# rne, Ribonuclease E, Mycolicibacterium smegmatis

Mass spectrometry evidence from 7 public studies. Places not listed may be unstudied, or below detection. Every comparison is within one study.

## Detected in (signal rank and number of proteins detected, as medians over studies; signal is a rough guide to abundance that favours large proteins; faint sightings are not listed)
cultured cells: no. 410 of 3200 (6 studies, 300 to 750)

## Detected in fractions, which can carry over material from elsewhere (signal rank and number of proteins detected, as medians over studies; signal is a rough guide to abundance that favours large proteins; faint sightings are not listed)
cultured cells, soluble fraction: no. 360 of 1600 (1 study)
cultured cells, ribosomes: no. 510 of 3100 (1 study)